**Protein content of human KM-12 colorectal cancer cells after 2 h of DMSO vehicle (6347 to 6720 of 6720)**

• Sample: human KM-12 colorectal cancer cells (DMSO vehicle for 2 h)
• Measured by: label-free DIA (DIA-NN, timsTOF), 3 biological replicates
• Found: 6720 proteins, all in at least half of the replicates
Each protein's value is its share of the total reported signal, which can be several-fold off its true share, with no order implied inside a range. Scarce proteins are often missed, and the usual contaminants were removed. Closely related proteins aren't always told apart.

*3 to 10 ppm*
gene name,protein name
AASS,"Alpha-aminoadipic semialdehyde synthase, mitochondrial"
ABCD1,ATP-binding cassette sub-family D member 1
ABHD14A,Protein ABHD14A
ABRACL,Costars family protein ABRACL
ACOX3,Peroxisomal acyl-coenzyme A oxidase 3
ADCY6,Adenylate cyclase type 6
ALG13,UDP-N-acetylglucosamine transferase subunit ALG13
ALKBH7,"Alpha-ketoglutarate-dependent dioxygenase alkB homolog 7, mitochondrial"
ALS2CL,ALS2 C-terminal-like protein
AMBRA1,Activating molecule in BECN1-regulated autophagy protein 1
AMOTL2,Angiomotin-like protein 2
ANAPC10,Anaphase-promoting complex subunit 10
ANGEL2,Protein angel homolog 2
ANKS4B,Ankyrin repeat and SAM domain-containing protein 4B
APBB2,Amyloid beta precursor protein binding family B member 2
APOL2,Apolipoprotein L2
AREL1,Apoptosis-resistant E3 ubiquitin protein ligase 1
ARHGAP19,Rho GTPase-activating protein 19
ARID5B,AT-rich interactive domain-containing protein 5B
ARL13B,ADP-ribosylation factor-like protein 13B
ARSA,Arylsulfatase A
ASB7,Ankyrin repeat and SOCS box protein 7
ASMTL,Probable bifunctional dTTP/UTP pyrophosphatase/methyltransferase protein
ASTE1,Single-strand DNA endonuclease ASTE1
ATG14,Beclin 1-associated autophagy-related key regulator
ATP7A,Copper-transporting ATPase 1
BMPR1A,Bone morphogenetic protein receptor type-1A
BRF2,Transcription factor IIIB 50 kDa subunit
BTBD1,BTB/POZ domain-containing protein 1
BTBD10,BTB/POZ domain-containing protein 10
BTBD9,BTB/POZ domain-containing protein 9
BTG3,Protein BTG3
C12orf57,Protein C10
C16orf87,UPF0547 protein C16orf87
C1orf43,Protein C1orf43
C2CD3,C2 domain-containing protein 3
C2orf72,Uncharacterized protein C2orf72
C3,Complement C3
C3orf38,Uncharacterized protein C3orf38
CA8,Carbonic anhydrase-related protein
CAMSAP2,Calmodulin-regulated spectrin-associated protein 2
CASP4,Caspase-4
CASP8AP2,CASP8-associated protein 2
CCDC127,Coiled-coil domain-containing protein 127
CCDC28A,Coiled-coil domain-containing protein 28A
CCDC82,Coiled-coil domain-containing protein 82
CCDC88A,Girdin
CCHCR1,Coiled-coil alpha-helical rod protein 1
CCSER2,Serine-rich coiled-coil domain-containing protein 2
CDK18,Cyclin-dependent kinase 18
CDK2AP1,Cyclin-dependent kinase 2-associated protein 1
CDPF1,Cysteine-rich DPF motif domain-containing protein 1
CENPP,Centromere protein P
CEP164,Centrosomal protein of 164 kDa
CEP83,Centrosomal protein of 83 kDa
CHD9,Chromodomain-helicase-DNA-binding protein 9
CHMP7,Charged multivesicular body protein 7
CMIP,C-Maf-inducing protein
CNKSR1,Connector enhancer of kinase suppressor of ras 1
COL6A1,Collagen alpha-1(VI) chain
CORO1A,Coronin-1A
COX17,Cytochrome c oxidase copper chaperone
CPEB4,Cytoplasmic polyadenylation element-binding protein 4
CPNE7,Copine-7
CPTP,Ceramide-1-phosphate transfer protein
CRACR2A,EF-hand calcium-binding domain-containing protein 4B
CTBS,Di-N-acetylchitobiase
CYSTM1,Cysteine-rich and transmembrane domain-containing protein 1
DCAF12,DDB1- and CUL4-associated factor 12
DCUN1D4,DCN1-like protein 4
DDAH2,Putative hydrolase DDAH2
DEF6,Differentially expressed in FDCP 6 homolog
DEPDC1,DEP domain-containing protein 1A
DGKQ,Diacylglycerol kinase theta
DHRS9,Dehydrogenase/reductase SDR family member 9
DMXL2,DmX-like protein 2
DOCK11,Dedicator of cytokinesis protein 11
DPAGT1,UDP-N-acetylglucosamine--dolichyl-phosphate N-acetylglucosaminephosphotransferase
DPY30,Protein dpy-30 homolog
DVL2,Segment polarity protein dishevelled homolog DVL-2
DYRK2,Dual specificity tyrosine-phosphorylation-regulated kinase 2
ECD,Protein ecdysoneless homolog
ENPP1,Ectonucleotide pyrophosphatase/phosphodiesterase family member 1
ENTPD6,Ectonucleoside triphosphate diphosphohydrolase 6
EPC2,Enhancer of polycomb homolog 2
EPHA4,Ephrin type-A receptor 4
EPN3,Epsin-3
ERCC1,DNA excision repair protein ERCC-1
EXT2,Exostosin-2
EYA3,Protein phosphatase EYA3
F8A1,40-kDa huntingtin-associated protein
FAM114A2,Protein FAM114A2
FAM117B,Protein FAM117B
FAM118B,Protein FAM118B
FAM135A,Protein FAM135A
FAM13A,Protein FAM13A
FAM177A1,Protein FAM177A1
FAM210A,Protein FAM210A
FAM210B,"Protein FAM210B, mitochondrial"
FANCA,Fanconi anemia group A protein
FANCB,Fanconi anemia group B protein
FARS2,"Phenylalanine--tRNA ligase, mitochondrial"
FAS,Tumor necrosis factor receptor superfamily member 6
FBXL15,F-box/LRR-repeat protein 15
FBXW9,F-box/WD repeat-containing protein 9
FHIP2B,FHF complex subunit HOOK-interacting protein 2B
FILIP1L,Filamin A-interacting protein 1-like
FLCN,Folliculin
FMN1,Formin-1
FPGT,Fucose-1-phosphate guanylyltransferase
GCAT,"2-amino-3-ketobutyrate coenzyme A ligase, mitochondrial"
GDPD1,Lysophospholipase D GDPD1
GDPGP1,GDP-D-glucose phosphorylase 1
GIGYF1,GRB10-interacting GYF protein 1
GPBP1,Vasculin
GPCPD1,Glycerophosphocholine phosphodiesterase GPCPD1
GPSM2,G-protein-signaling modulator 2
HAUS1,HAUS augmin-like complex subunit 1
HCFC2,Host cell factor 2
HDHD2,Haloacid dehalogenase-like hydrolase domain-containing protein 2
HERC1,Probable E3 ubiquitin-protein ligase HERC1
HEXIM2,Protein HEXIM2
HLA-E,"HLA class I histocompatibility antigen, alpha chain E"
HSCB,Iron-sulfur cluster co-chaperone protein HscB
IAH1,Isoamyl acetate-hydrolyzing esterase 1 homolog
ICA1,Islet cell autoantigen 1
ICE1,Little elongation complex subunit 1
ICE2,Little elongation complex subunit 2
IFT140,Intraflagellar transport protein 140 homolog
IFT20,Intraflagellar transport protein 20 homolog
IGF1R,Insulin-like growth factor 1 receptor
INO80D,INO80 complex subunit D
INPP4B,Inositol polyphosphate 4-phosphatase type II
INPP5B,"Type II inositol 1,4,5-trisphosphate 5-phosphatase"
ISCA1,"Iron-sulfur cluster assembly 1 homolog, mitochondrial"
ITPRIP,"Inositol 1,4,5-trisphosphate receptor-interacting protein"
ITSN1,Intersectin-1
KATNIP,Katanin-interacting protein
KCTD9,BTB/POZ domain-containing protein KCTD9
KLHL24,Kelch-like protein 24
KLHL36,Kelch-like protein 36
KMT2D,Histone-lysine N-methyltransferase 2D
LNX1,E3 ubiquitin-protein ligase LNX
LRP1,Prolow-density lipoprotein receptor-related protein 1
LRP8,Low-density lipoprotein receptor-related protein 8
LRRC41,Leucine-rich repeat-containing protein 41
MAML1,Mastermind-like protein 1
MAN1A1,"Mannosyl-oligosaccharide 1,2-alpha-mannosidase IA"
MAP2K6,Dual specificity mitogen-activated protein kinase kinase 6
MAP3K1,Mitogen-activated protein kinase kinase kinase 1
MAP7D1,MAP7 domain-containing protein 1
MAPK9,Mitogen-activated protein kinase 9
MARCHF6,E3 ubiquitin-protein ligase MARCHF6
MARK3,MAP/microtubule affinity-regulating kinase 3
MBTPS2,Membrane-bound transcription factor site-2 protease
MCM8,DNA helicase MCM8
MED11,Mediator of RNA polymerase II transcription subunit 11
MED7,Mediator of RNA polymerase II transcription subunit 7
METTL25,Probable methyltransferase-like protein 25
MFSD6,Major facilitator superfamily domain-containing protein 6
MFSD9,Major facilitator superfamily domain-containing protein 9
MICALL2,MICAL-like protein 2
MPLKIP,M-phase-specific PLK1-interacting protein
MROH6,Maestro heat-like repeat-containing protein family member 6
MRTFA,Myocardin-related transcription factor A
MTMR12,Myotubularin-related protein 12
MTPN,Myotrophin
MTRF1L,"Peptide chain release factor 1-like, mitochondrial"
MYL6B,Myosin light chain 6B
MYO9A,Unconventional myosin-IXa
MYZAP,Myocardial zonula adherens protein
MZT1,Mitotic-spindle organizing protein 1
NAGPA,N-acetylglucosamine-1-phosphodiester alpha-N-acetylglucosaminidase
NAT1,Arylamine N-acetyltransferase 1
NCOA3,Nuclear receptor coactivator 3
NCOA7,Nuclear receptor coactivator 7
NCS1,Neuronal calcium sensor 1
NDEL1,Nuclear distribution protein nudE-like 1
NEIL2,Endonuclease 8-like 2
NEK2,Serine/threonine-protein kinase Nek2
NEMP1,Nuclear envelope integral membrane protein 1
NF1,Neurofibromin
NIPSNAP3A,Protein NipSnap homolog 3A
NPC2,NPC intracellular cholesterol transporter 2
NPNT,Nephronectin
NSMAF,Protein FAN
NUS1,Dehydrodolichyl diphosphate synthase complex subunit NUS1
NXT2,NTF2-related export protein 2
OASL,2'-5'-oligoadenylate synthase-like protein
OPTN,Optineurin
OTUD7B,OTU domain-containing protein 7B
P3H4,Endoplasmic reticulum protein SC65
PALM2AKAP2,PALM2-AKAP2 fusion protein
PCGF5,Polycomb group RING finger protein 5
PCGF6,Polycomb group RING finger protein 6
PDSS1,All trans-polyprenyl-diphosphate synthase PDSS1
PDZD8,PDZ domain-containing protein 8
PEX12,Peroxisome assembly protein 12
PGPEP1,Pyroglutamyl-peptidase 1
PHF1,PHD finger protein 1
PHF20,PHD finger protein 20
PIGA,Phosphatidylinositol N-acetylglucosaminyltransferase subunit A
PLIN2,Perilipin-2
PLSCR1,Phospholipid scramblase 1
POC1A,POC1 centriolar protein homolog A
POC5,Centrosomal protein POC5
POLD4,DNA polymerase delta subunit 4
POLE3,DNA polymerase epsilon subunit 3
POLL,DNA polymerase lambda
POLR3K,DNA-directed RNA polymerase III subunit RPC10
POP5,Ribonuclease P/MRP protein subunit POP5
PPM1D,Protein phosphatase 1D
PPM1F,Protein phosphatase 1F
PPM1H,Protein phosphatase 1H
PPP1R14B,Protein phosphatase 1 regulatory subunit 14B
PRR12,Proline-rich protein 12
PRUNE1,Exopolyphosphatase PRUNE1
PRXL2A,Peroxiredoxin-like 2A
PTGS2,Prostaglandin G/H synthase 2
PTMS,Parathymosin
PTP4A2,Protein tyrosine phosphatase type IVA 2
RAB17,Ras-related protein Rab-17
RAB3D,Ras-related protein Rab-3D
RALGPS2,Ras-specific guanine nucleotide-releasing factor RalGPS2
RAP2A,Ras-related protein Rap-2a
RASA2,Ras GTPase-activating protein 2
RASAL1,RasGAP-activating-like protein 1
RBAK,RB-associated KRAB zinc finger protein
RBBP9,Serine hydrolase RBBP9
RBCK1,RanBP-type and C3HC4-type zinc finger-containing protein 1
RBM18,Probable RNA-binding protein 18
RCHY1,RING finger and CHY zinc finger domain-containing protein 1
RIMOC1,RAB7A-interacting MON1-CCZ1 complex subunit 1
RNF25,E3 ubiquitin-protein ligase RNF25
RNF34,E3 ubiquitin-protein ligase RNF34
RNF6,E3 ubiquitin-protein ligase RNF6
RPP14,Ribonuclease P protein subunit p14
RTEL1,Regulator of telomere elongation helicase 1
RUNX2,Runt-related transcription factor 2
SAP30L,Histone deacetylase complex subunit SAP30L
SASS6,Spindle assembly abnormal protein 6 homolog
SCLT1,Sodium channel and clathrin linker 1
SDR39U1,Epimerase family protein SDR39U1
SECISBP2,Selenocysteine insertion sequence-binding protein 2
SELENOO,"Protein adenylyltransferase SelO, mitochondrial"
SEMA3B,Semaphorin-3B
SERAC1,Protein SERAC1
SEZ6L2,Seizure 6-like protein 2
SGK3,Serine/threonine-protein kinase Sgk3
SHB,SH2 domain-containing adapter protein B
SHPRH,E3 ubiquitin-protein ligase SHPRH
SKI,Ski oncogene
SLC11A2,Natural resistance-associated macrophage protein 2
SLC25A32,Solute carrier family 25 member 32
SLC27A1,Long-chain fatty acid transport protein 1
SLC27A3,Long-chain fatty acid transport protein 3
SLC45A4,Solute carrier family 45 member 4
SLC9A7,Sodium/hydrogen exchanger 7
SLF2,SMC5-SMC6 complex localization factor protein 2
SLX4,Structure-specific endonuclease subunit SLX4
SMAD3,Mothers against decapentaplegic homolog 3
SMPD2,Sphingomyelin phosphodiesterase 2
SNAP47,Synaptosomal-associated protein 47
SNAPC1,snRNA-activating protein complex subunit 1
SNX33,Sorting nexin-33
SOWAHC,Ankyrin repeat domain-containing protein SOWAHC
SOX4,Transcription factor SOX-4
ST6GALNAC1,"Alpha-N-acetylgalactosaminide alpha-2,6-sialyltransferase 1"
STEAP4,Metalloreductase STEAP4
STK16,Serine/threonine-protein kinase 16
STK35,Serine/threonine-protein kinase 35
STX2,Syntaxin-2
TAB2,TGF-beta-activated kinase 1 and MAP3K7-binding protein 2
TAPBPL,Tapasin-related protein
TBC1D14,TBC1 domain family member 14
TBC1D2,TBC1 domain family member 2A
TBC1D30,TBC1 domain family member 30
TBCCD1,TBCC domain-containing protein 1
TDRD3,Tudor domain-containing protein 3
TDRKH,Tudor and KH domain-containing protein
TENT5A,Terminal nucleotidyltransferase 5A
TET2,Methylcytosine dioxygenase TET2
THAP4,Peroxynitrite isomerase THAP4
TLCD3A,TLC domain-containing protein 3A
TMEM120A,Transmembrane protein 120A
TMEM132A,Transmembrane protein 132A
TMEM143,Transmembrane protein 143
TMEM94,Transmembrane protein 94
TMEM9B,Transmembrane protein 9B
TMT1B,Thiol S-methyltransferase TMT1B
TNIP1,TNFAIP3-interacting protein 1
TOR1AIP2,Torsin-1A-interacting protein 2
TOR3A,Torsin-3A
TRAIP,E3 ubiquitin-protein ligase TRAIP
TRAPPC12,Trafficking protein particle complex subunit 12
TRIO,Triple functional domain protein
TSC2,Tuberin
TSPAN14,Tetraspanin-14
TTC33,Tetratricopeptide repeat protein 33
TUBE1,Tubulin epsilon chain
TUFT1,Tuftelin
TUSC2,Tumor suppressor candidate 2
TXNDC15,Thioredoxin domain-containing protein 15
UAP1L1,UDP-N-acetylhexosamine pyrophosphorylase-like protein 1
UBE2L6,Ubiquitin/ISG15-conjugating enzyme E2 L6
UBR3,E3 ubiquitin-protein ligase UBR3
ULK1,Serine/threonine-protein kinase ULK1
ULK3,Serine/threonine-protein kinase ULK3
USH1C,Harmonin
UVSSA,UV-stimulated scaffold protein A
VARS2,"Valine--tRNA ligase, mitochondrial"
VPS37A,Vacuolar protein sorting-associated protein 37A
WWOX,WW domain-containing oxidoreductase
YIF1B,Protein YIF1B
YY1AP1,YY1-associated protein 1
ZBED1,E3 SUMO-protein ligase ZBED1
ZBTB24,Zinc finger and BTB domain-containing protein 24
ZBTB5,Zinc finger and BTB domain-containing protein 5
ZC3H10,Zinc finger CCCH domain-containing protein 10
ZC3H3,Zinc finger CCCH domain-containing protein 3
ZCRB1,Zinc finger CCHC-type and RNA-binding motif-containing protein 1
ZDHHC17,Palmitoyltransferase ZDHHC17
ZFAND1,AN1-type zinc finger protein 1
ZMAT5,Zinc finger matrin-type protein 5
ZNF12,Zinc finger protein 12
ZNF180,Zinc finger protein 180
ZNF250,Zinc finger protein 250
ZNF28,Zinc finger protein 28
ZNF317,Zinc finger protein 317
ZNF611,Zinc finger protein 611
ZNF691,Zinc finger protein 691
ZNF701,Zinc finger protein 701
ZNF703,Zinc finger protein 703
ZNF813,Zinc finger protein 813
ZZZ3,ZZ-type zinc finger-containing protein 3

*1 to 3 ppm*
gene name,description
ABCC10,ATP-binding cassette sub-family C member 10
ATP2A3,Sarcoplasmic/endoplasmic reticulum calcium ATPase 3
ATXN1L,Ataxin-1-like
ATXN7L3,Ataxin-7-like protein 3
CCNF,Cyclin-F
DDIT4,DNA damage-inducible transcript 4 protein
DDX60L,Probable ATP-dependent RNA helicase DDX60-like
FAM193B,Protein FAM193B
FANCG,Fanconi anemia group G protein
FRAS1,Extracellular matrix organizing protein FRAS1
FSTL3,Follistatin-related protein 3
HBP1,HMG box-containing protein 1
IQCB1,IQ calmodulin-binding motif-containing protein 1
JADE1,Protein Jade-1
LIPE,Hormone-sensitive lipase
MALT1,Mucosa-associated lymphoid tissue lymphoma translocation protein 1
NMES1,Normal mucosa of esophagus-specific gene 1 protein
NMRK1,Nicotinamide riboside kinase 1
NUB1,NEDD8 ultimate buster 1
OGFOD2,2-oxoglutarate and iron-dependent oxygenase domain-containing protein 2
PDE5A,"cGMP-specific 3',5'-cyclic phosphodiesterase"
PLXNB1,Plexin-B1
PM20D2,Xaa-Arg dipeptidase
RNF14,E3 ubiquitin-protein ligase RNF14
SH3RF2,E3 ubiquitin-protein ligase SH3RF2
SHROOM1,Protein Shroom1
TDRD7,Tudor domain-containing protein 7
TECPR1,Tectonin beta-propeller repeat-containing protein 1
TMEM14A,Transmembrane protein 14A
TNFAIP1,BTB/POZ domain-containing adapter for CUL3-mediated RhoA degradation protein 2
USP20,Ubiquitin carboxyl-terminal hydrolase 20
USP33,Ubiquitin carboxyl-terminal hydrolase 33
YAE1,Protein YAE1 homolog
ZNF165,Zinc finger protein 165
ZNF511,Zinc finger protein 511
ZNF552,Zinc finger protein 552
ZNF557,Zinc finger protein 557
ZNF587,Zinc finger protein 587
ZNF689,Zinc finger protein 689